Title: Glutamate--cysteine ligase catalytic subunit (GCLC) in Homo sapiens (entries 1 to 291 of 875)

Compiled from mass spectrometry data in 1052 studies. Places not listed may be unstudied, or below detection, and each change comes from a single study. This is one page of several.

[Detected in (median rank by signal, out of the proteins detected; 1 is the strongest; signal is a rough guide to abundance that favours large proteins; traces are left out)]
- reticulocytes | #75 of 1200 (1 study)
- bone marrow reticulocytes | #95 of 1700 (1 study)
- red blood cells | #79 of 490 (9 studies, middle half 72 to 120)
- nasal epithelium ALI culture | #240 of 4300 (1 study)
- nasal epithelium ALI culture (Homo sapiens with Severe acute respiratory syndrome coronavirus 2) | #260 of 4300 (1 study)
- HCCLM3 cells | #300 of 5800 (1 study)
- cerebral thrombus | #120 of 530 (1 study)
- urothelial cells | #450 of 7500 (1 study)
- urothelial cells (Homo sapiens with BK polyomavirus) | #480 of 7500 (1 study)
- Huh1 cells | #450 of 5900 (2 studies, 390 to 520)
- A549 cells (Homo sapiens with Simian adenovirus Y25 with Severe acute respiratory syndrome coronavirus 2) | #480 of 6400 (1 study)
- air-liquid interface bronchial epithelial cultures (Homo sapiens with Rhinovirus C) | #260 of 1900 (1 study)
- THP-1 macrophages (Homo sapiens with Vaccinia virus) | #520 of 7200 (1 study)
- gingival crevicular fluid (Homo sapiens with microbial community) | #320 of 2500 (1 study)
- intervertebral disc | #240 of 1400 (1 study)
- craniopharyngioma | #490 of 5300 (1 study)
- pancreatic β-like cell spheroids | #340 of 2400 (1 study)
- microglia | #610 of 7200 (1 study)
- A549-ACE2 cells | #540 of 5700 (3 studies, 410 to 2200)
- blood | #220 of 950 (3 studies, 190 to 230)
- A549 cells (Homo sapiens with Influenza A virus) | #720 of 8600 (3 studies, 510 to 2200)
- mural thrombus | #330 of 1700 (1 study)
- upper respiratory tract swabs (Homo sapiens with Severe acute respiratory syndrome coronavirus 2) | #270 of 1200 (1 study)
- A549-ACE2 cells (Homo sapiens with Severe acute respiratory syndrome-related coronavirus) | #600 of 5700 (1 study)
- iPSC-derived macrophages | #540 of 4500 (4 studies, 140 to 1800)
- LS180 cells | #850 of 11000 (1 study)
- CaOV3 cells | #600 of 5000 (1 study)
- DU145 cells | #670 of 6200 (2 studies, 600 to 740)
- OE19 cells | #480 of 3200 (1 study)
- iPSC-derived microglia | #590 of 4800 (4 studies, 400 to 610)
- A549-ACE2 cells (Homo sapiens with Severe acute respiratory syndrome coronavirus 2) | #650 of 5700 (3 studies, 370 to 2300)
- bile | #390 of 2000 (2 studies, 210 to 560)
- primary hepatocytes | #620 of 4900 (3 studies, 600 to 800)
- synovial membrane | #750 of 7000 (1 study)
- A549-hACE2 cells | #750 of 6700 (1 study)
- A549-hACE2 cells (Homo sapiens with Severe acute respiratory syndrome coronavirus 2) | #760 of 6700 (1 study)
- A549 cells | #730 of 6200 (31 studies, middle half 520 to 970)
- A549 cells (Homo sapiens with Severe acute respiratory syndrome coronavirus 2) | #620 of 4100 (4 studies, 430 to 1200)
- thrombus | #420 of 1800 (2 studies, 230 to 600)
- MCF7 and T47D cells | #870 of 7400 (1 study)
- SW1463 cells | #950 of 8600 (1 study)
- KM12SM cells | #860 of 6700 (1 study)
- adipocytes | #640 of 3700 (2 studies, 430 to 860)
- intervertebral disc (Homo sapiens with Mycobacterium tuberculosis) | #390 of 1400 (1 study)
- liver | #740 of 4700 (20 studies, middle half 580 to 900)
- A431 cells | #860 of 6200 (4 studies, 280 to 4700)
- mammary epithelial and breast cancer cell lines | #720 of 4300 (1 study)
- choroid plexus organoids | #900 of 6300 (1 study)
- macrophages | #680 of 3600 (2 studies, 390 to 970)
- iPSC-derived retinal pigment epithelium | #990 of 7600 (1 study)
- hepatocytes | #680 of 3500 (7 studies, 550 to 1100)
- EBC-1 cells | #970 of 7100 (1 study)
- KM12L4a cells | #890 of 5600 (1 study)
- OV81.2 cells | #1000 of 7200 (1 study)
- imBMEP-A cells | #710 of 3500 (1 study)
- cervical squamous cell carcinoma cells | #970 of 6300 (1 study)
- A549 cells (Homo sapiens with Influenza B virus) | #890 of 5300 (1 study)
- liver spheroids | #960 of 5900 (1 study)
- surgical drain fluid | #520 of 1700 (1 study)
- nasal secretions | #470 of 1400 (1 study)
- NUGC cells | #610 of 2200 (1 study)
- lymph node perfusate | #500 of 1500 (1 study)
- pancreatic neuroendocrine neoplasm | #1100 of 7000 (1 study)
- MRC-5 cells (Homo sapiens with Simian adenovirus Y25 with Severe acute respiratory syndrome coronavirus 2) | #990 of 5900 (1 study)
- intestinal epithelial cell monolayers | #960 of 5500 (1 study)
- alveolar type 2 epithelial cells | #660 of 2600 (1 study)
- H1792 cells | #700 of 2900 (1 study)
- HepaRG cells | #620 of 2200 (3 studies, 480 to 680)
- circulating osteoprogenitor cells | #710 of 2900 (1 study)
- KM12C cells | #1100 of 6800 (1 study)
- drain fluid | #520 of 1500 (1 study)
- Ishikawa cells | #1000 of 5400 (2 studies, 710 to 1300)
- LM3 cells | #1000 of 5300 (1 study)
- granulosa cells | #880 of 4000 (4 studies, 320 to 1700)
- HBEC3-KT cells | #960 of 4600 (1 study)
- gingival crevicular fluid | #420 of 880 (1 study)
- GP2d cells | #1100 of 6200 (1 study)
- HGEK-16 gingival keratinocytes (Homo sapiens with Aggregatibacter aphrophilus) | #830 of 3300 (1 study)
- CA1 region of hippocampus | #1100 of 5300 (1 study)
- VL-17A cells | #1100 of 6100 (1 study)
- jejunal enteroids | #1200 of 6700 (1 study)
- entorhinal cortex | #1000 of 4800 (1 study)
- BLM cells | #1300 of 7700 (1 study)
- metastatic pancreatic ductal adenocarcinoma tumor | #1200 of 7000 (1 study)
- white matter | #890 of 3600 (3 studies, 750 to 1100)
- A549 cells (Homo sapiens with Human adenovirus C serotype 5) | #1100 of 5600 (1 study)
- enteroids | #1200 of 6300 (1 study)
- chronic lymphocytic leukemia cells | #930 of 3800 (3 studies, 780 to 1000)
- medulloblastoma tumor | #1400 of 8300 (1 study)
- BxPC-3 cells | #880 of 3400 (2 studies)
- MDA-MB-468 cells | #1200 of 6200 (4 studies, 590 to 1500)
- premotor cortex | #950 of 3700 (1 study)
- substantia nigra | #1100 of 4800 (3 studies, 970 to 1300)
- MCF10A cells | #1200 of 5600 (7 studies, 620 to 2100)
- infected red blood cells (Plasmodium falciparum with Homo sapiens) | #690 of 1900 (1 study)
- oocytes | #690 of 1900 (1 study)
- SK-MEL-147 cells | #1400 of 8000 (1 study)
- pelvis | #1200 of 5400 (1 study)
- germinal vesicle oocytes | #1200 of 6000 (1 study)
- perirhinal cortex | #1100 of 4900 (1 study)
- vertebra | #1200 of 5700 (1 study)
- hippocampus | #1000 of 4200 (3 studies, 930 to 1100)
- patient-derived tumoroids | #1300 of 6600 (1 study)
- HepG2 cells | #1300 of 6200 (19 studies, middle half 1100 to 1500)
- skull | #1100 of 4200 (2 studies, 1000 to 1100)
- HT-29 cells | #1400 of 7100 (6 studies, 820 to 1500)
- SNU-C5 cells (Homo sapiens with Escherichia coli) | #1600 of 9100 (1 study)
- SW48 cells | #970 of 3400 (1 study)
- anterior lens capsule | #1200 of 5500 (1 study)
- lymphoma cell lines | #1600 of 9100 (1 study)
- LM2 cells | #1400 of 7400 (1 study)
- HGEK-16 gingival keratinocytes (Homo sapiens with Aggregatibacter aphrophilus with Aggregatibacter actinomycetemcomitans) | #970 of 3300 (1 study)
- LNCaP AI cells | #1400 of 6700 (1 study)
- HGEK-16 gingival keratinocytes (Homo sapiens with Aggregatibacter actinomycetemcomitans) | #970 of 3300 (1 study)
- osteosarcoma cells | #1400 of 7100 (1 study)
- HaCaT cells | #1300 of 5800 (5 studies, 840 to 1900)
- giant cell tumor of bone cells | #1400 of 7000 (1 study)
- SW1990 cells | #1400 of 7000 (1 study)
- OCI-Ly1 cells | #1500 of 7900 (1 study)
- HaCaT cells (Homo sapiens with Human alphaherpesvirus 1) | #1300 of 5800 (1 study)
- 2-cell embryo | #1300 of 6100 (1 study)
- LS174T cells | #1200 of 4700 (2 studies, 1100 to 1200)
- colorectal cancer organoids | #1400 of 6200 (3 studies, 670 to 1800)
- OE33 cells | #1200 of 4600 (2 studies, 1100 to 1300)
- cancer-associated fibroblasts | #1400 of 6700 (2 studies, 1300 to 1500)
- brain | #1200 of 4700 (5 studies, 880 to 1500)
- CD4+CCR6+ T cells | #1200 of 5000 (1 study)
- Jurkat cells | #1400 of 6200 (17 studies, middle half 1300 to 2000)
- pleura | #1300 of 5500 (1 study)
- SNU-C5 cells | #1600 of 8000 (1 study)
- HepAD38 cells | #1200 of 4400 (1 study)
- ABC-1 cells | #1000 of 3300 (1 study)
- AsPC-1 cells | #1100 of 4000 (3 studies, 710 to 1700)
- cultured breast cell line | #1500 of 6900 (1 study)
- jejunal enterocytes | #1400 of 6200 (1 study)
- THP-1 macrophages | #1200 of 4800 (9 studies, middle half 400 to 1500)
- urinary bladder | #980 of 3100 (2 studies, 950 to 1000)
- kidney tubulointerstitium | #1500 of 6800 (1 study)
- EGI-1 cells | #1400 of 5800 (1 study)
- H4 cells | #1300 of 5100 (1 study)
- jejunal mucosa | #1400 of 6400 (1 study)
- OECM-1 cells | #1500 of 6700 (1 study)
- SW480 and SW620 cells | #1100 of 3700 (1 study)
- meningioma | #730 of 1600 (2 studies, 420 to 1000)
- HGEK-16 gingival keratinocytes | #1000 of 3100 (1 study)
- embryoid bodies | #1600 of 7200 (1 study)
- hepatocyte spheroids | #1000 of 3200 (3 studies, 770 to 1200)
- 3D bone model | #1100 of 3300 (1 study)
- retinal pigment epithelium | #1600 of 7100 (1 study)
- MOLT-4 cells | #1400 of 5600 (2 studies)
- bronchial epithelial cells (Homo sapiens with Severe acute respiratory syndrome-related coronavirus) | #1400 of 5400 (1 study)
- sonicate fluid | #810 of 1900 (2 studies, 440 to 1200)
- Panc 10.05 cells | #1400 of 5500 (1 study)
- gastric cancer cell lines | #1600 of 7500 (1 study)
- medulla oblongata | #1000 of 2900 (1 study)
- brainstem | #1200 of 4000 (1 study)
- exocrine pancreas | #1400 of 5800 (2 studies, 1400 to 1500)
- SET-2 cells | #1500 of 5900 (1 study)
- colon cancer cells | #1500 of 6100 (1 study)
- NCI-H1975 cells | #1400 of 5500 (2 studies, 960 to 1900)
- subcutaneous adipose tissue | #1100 of 3100 (4 studies, 750 to 1500)
- skull bone marrow | #1300 of 4300 (1 study)
- iPSC-derived cortical neurons | #1300 of 4600 (1 study)
- placenta barrier model | #1600 of 7000 (1 study)
- bronchial epithelial cells | #1200 of 3700 (3 studies, 760 to 1300)
- trophectoderm-like cells | #1800 of 8600 (1 study)
- testis | #1500 of 5700 (1 study)
- bronchial epithelial cells (Homo sapiens with Severe acute respiratory syndrome coronavirus 2) | #1500 of 5400 (1 study)
- SNU-475 cells | #640 of 1000 (1 study)
- olfactory bulb | #1100 of 3000 (2 studies)
- MKN cells | #940 of 2200 (1 study)
- Capan-2 cells | #1200 of 3700 (2 studies, 1200 to 1300)
- peripheral blood mononuclear cells | #1600 of 6100 (4 studies, 1000 to 3000)
- mature monocyte-derived dendritic cells | #1200 of 3800 (1 study)
- dentate gyrus | #1400 of 4900 (1 study)
- Purkinje cells | #1200 of 3400 (1 study)
- SW620 cells | #1600 of 6700 (4 studies, 1400 to 1800)
- HCT116 cells | #1500 of 5400 (31 studies, middle half 1200 to 1800)
- medulloblastoma | #1800 of 7700 (2 studies, 1300 to 2300)
- colon organoids | #1200 of 3300 (3 studies, 1000 to 2600)
- MCF7-TR cells | #1200 of 3100 (1 study)
- HPAC cells | #1000 of 2400 (3 studies, 750 to 1600)
- NCI-H292 cells | #1600 of 6000 (1 study)
- visceral adipose tissue | #980 of 2300 (3 studies, 610 to 1200)
- glioblastoma cells | #1700 of 6400 (5 studies, 1500 to 2100)
- breast | #1600 of 5900 (3 studies, 740 to 1700)
- frontal cortex | #1300 of 3900 (4 studies, 1100 to 1400)
- TT cells | #1900 of 8100 (1 study)
- prefrontal cortex | #1500 of 5100 (2 studies, 1000 to 1900)
- lung adenocarcinoma cells | #1800 of 7100 (2 studies, 1000 to 2500)
- SUIT-2 cells | #1000 of 2500 (1 study)
- NB1 cells | #1900 of 8300 (2 studies, 1600 to 2200)
- mature monocyte-derived dendritic cells (Homo sapiens with human herpesvirus 2) | #1300 of 3800 (1 study)
- CFPAC-1 cells | #980 of 2200 (2 studies, 820 to 1100)
- monocyte-derived macrophages | #1300 of 3900 (10 studies, middle half 840 to 1600)
- HD-MB03 cells | #1400 of 4300 (2 studies, 620 to 2200)
- mature monocyte-derived dendritic cells (Homo sapiens with human herpesvirus 1) | #1300 of 3800 (1 study)
- HPAF-II cells | #1300 of 3800 (2 studies)
- pericytes | #1700 of 6500 (1 study)
- sensorimotor cortex | #1200 of 3200 (1 study)
- A-498 cells | #1600 of 5300 (2 studies, 1400 to 1700)
- cerebral cortex | #1600 of 5500 (5 studies, 1000 to 1700)
- temporal cortex | #1500 of 4800 (2 studies)
- tumor pericytes | #1600 of 5600 (1 study)
- lung | #1500 of 4700 (7 studies, 860 to 2100)
- dorsolateral prefrontal cortex | #1200 of 2800 (1 study)
- breast tumor | #1700 of 5800 (2 studies, 1600 to 1700)
- MDA-MB-415 cells | #1400 of 4000 (1 study)
- middle temporal gyrus | #1300 of 3200 (1 study)
- GSC456 glioblastoma stem cells | #1900 of 7000 (1 study)
- glioblastoma tumor | #1300 of 3100 (1 study)
- HPDE cells | #1100 of 2500 (1 study)
- meninges | #1200 of 2800 (2 studies, 1100 to 1300)
- cerebellum | #1400 of 3700 (5 studies, 1200 to 1900)
- urothelial tumor cells | #1400 of 3700 (1 study)
- skin tumor | #1800 of 6500 (1 study)
- Caki-2 cells | #1300 of 3300 (1 study)
- monocyte-derived mature dendritic cells (Homo sapiens with Human alphaherpesvirus 2) | #1400 of 3900 (1 study)
- MRC-5 cells | #1600 of 4700 (2 studies, 950 to 2200)
- monocyte-derived mature dendritic cells | #1400 of 3900 (1 study)
- oral squamous cell carcinoma | #1500 of 4600 (1 study)
- hepatocyte-like cells | #1300 of 3300 (1 study)
- LOUCY cells | #1400 of 3600 (1 study)
- KM12 cells | #1700 of 5500 (2 studies, 950 to 2400)
- keratinocytes | #1500 of 4100 (6 studies, 690 to 2200)
- H441 cells | #2000 of 7700 (2 studies, 950 to 3100)
- 92-1 cells | #1200 of 2900 (1 study)
- iPSC-derived neuronal cells | #2000 of 7600 (1 study)
- EA.hy926 cells | #2000 of 7900 (2 studies, 1800 to 2300)
- bone marrow mesenchymal stromal cells | #1800 of 5800 (1 study)
- pancreas | #1600 of 4500 (5 studies, 1300 to 2300)
- pelvis bone marrow | #1700 of 5500 (1 study)
- intestine | #1200 of 2600 (1 study)
- D283 Med cells | #2300 of 9600 (1 study)
- adrenal gland | #1800 of 6300 (3 studies, 1600 to 2100)
- Calu-3 cells (Homo sapiens with Severe acute respiratory syndrome coronavirus 2) | #2000 of 7400 (4 studies, 1600 to 2500)
- stem cell-derived cerebral organoids | #1700 of 5600 (1 study)
- liver metastasis | #2000 of 7000 (1 study)
- KCNR cells | #2200 of 8700 (1 study)
- skeletal muscle | #1400 of 3600 (6 studies, 500 to 2400)
- kidney tubular epithelial cells | #2300 of 9200 (1 study)
- tumor | #1900 of 6200 (1 study)
- monocyte-derived mature dendritic cells (Homo sapiens with Human alphaherpesvirus 1) | #1500 of 3900 (1 study)
- skin organoid epidermis | #2000 of 7100 (1 study)
- colon | #1600 of 4400 (7 studies, 1100 to 2000)
- SaOS-2 cells | #2000 of 7000 (1 study)
- HAP1 cells | #2000 of 7100 (10 studies, middle half 1800 to 2300)
- heart left ventricle | #2000 of 6800 (2 studies, 1900 to 2100)
- SK-MEL-28 cells | #2500 of 11000 (1 study)
- Flp-In 293 cells | #2100 of 7700 (1 study)
- DLD-1 cells | #1700 of 4600 (7 studies, 1100 to 2400)
- olfactory mucosa | #1400 of 3300 (1 study)
- pericytes (Homo sapiens with Severe acute respiratory syndrome coronavirus 2) | #2000 of 6500 (1 study)
- BT-474 cells | #1900 of 5800 (4 studies, 1300 to 2000)
- pericytes (Homo sapiens with Human immunodeficiency virus 1 with Severe acute respiratory syndrome coronavirus 2) | #2000 of 6500 (1 study)
- urothelial tumoroids | #1500 of 3800 (1 study)
- kidney | #1600 of 3900 (5 studies, 530 to 1800)
- HL-60 cells | #1900 of 5700 (3 studies, 1300 to 3200)
- paraganglioma | #1500 of 3500 (1 study)
- KG-1 cells | #1900 of 6000 (1 study)
- liver microtissues | #910 of 1300 (1 study)
- MEL202 R625G-DEG cells | #2200 of 7900 (1 study)
- esophagus | #1700 of 4600 (4 studies, 1100 to 2500)
- CD34+ hematopoietic stem/progenitor cells | #2100 of 7000 (1 study)
- spleen | #1400 of 3200 (1 study)
- KBM-7 cells | #2200 of 7500 (1 study)
- leukemic stem/progenitor cells | #2200 of 7800 (1 study)
- epidermis | #1300 of 2600 (1 study)
- pancreatic stellate cells | #1700 of 4200 (1 study)
- HEK293 Flp-In cells | #2300 of 8400 (1 study)
- occipital cortex | #1600 of 3800 (1 study)
- synovial fibroblasts | #2000 of 6000 (1 study)
- BT-20 cells | #2000 of 6000 (2 studies, 1200 to 2700)
- U2OS cells | #2000 of 5900 (16 studies, middle half 1700 to 2100)
- AML blasts | #1900 of 5800 (2 studies, 1300 to 2600)
- SK-BR-3 cells | #1900 of 5700 (2 studies, 1900 to 2000)
- iPS cells | #2200 of 7100 (2 studies, 2000 to 2400)
- tear fluid | #1400 of 3100 (4 studies, 1100 to 1600)
- tonsil | #1500 of 3600 (2 studies, 1300 to 1700)
- LGG275 astrocytoma cells | #1900 of 5300 (1 study)
- pancreatic cancer cell lines | #1500 of 3500 (1 study)
- SKM-1 cells | #2000 of 6000 (1 study)
- adrenal medulla | #1300 of 2400 (1 study)
- motor cortex | #1400 of 3000 (1 study)
- Calu-3 cells | #2300 of 7400 (2 studies, 1600 to 3000)
- TEX cells | #2200 of 6800 (1 study)
- SW480 cells | #2300 of 7400 (6 studies, 1100 to 3400)
- RC-K8 cells | #2300 of 7800 (1 study)
- pluripotent stem cells | #2000 of 5600 (1 study)
- 22Rv1 cells | #1900 of 5100 (8 studies, middle half 1700 to 2300)
- QBI-293 cells | #2200 of 7000 (1 study)